== Zp3r – Zona pellucida sperm-binding protein 3 receptor in Rattus norvegicus [Q7TSY4] ==

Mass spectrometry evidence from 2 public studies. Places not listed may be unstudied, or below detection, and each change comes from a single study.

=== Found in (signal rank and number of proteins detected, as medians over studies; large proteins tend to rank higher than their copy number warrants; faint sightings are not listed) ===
testis — rank 1700 of 4200 (2 studies, 1200 to 2200)

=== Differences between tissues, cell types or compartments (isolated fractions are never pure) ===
Rattus norvegicus | testis vs liver, both fresh frozen | quantified only in testis frozen (n=4)
Rattus norvegicus | testis vs kidney | quantified only in testis (n=4)